## Uncharacterized protein (A0A287HB98) in Hordeum vulgare

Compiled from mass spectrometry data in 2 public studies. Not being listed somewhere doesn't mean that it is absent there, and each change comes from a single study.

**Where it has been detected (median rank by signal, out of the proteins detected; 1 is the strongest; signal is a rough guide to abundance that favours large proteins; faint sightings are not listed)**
- root [#290 of 1900 (1 study)]
- shoot [#550 of 1800 (1 study)]
- root tip [#1400 of 3900 (1 study)]

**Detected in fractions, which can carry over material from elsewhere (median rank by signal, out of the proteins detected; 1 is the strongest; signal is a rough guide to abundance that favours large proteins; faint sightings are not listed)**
- root tip, chromosome-depleted fraction [#1100 of 4200 (1 study)]
- root tip, chromosomes [#970 of 3400 (1 study)]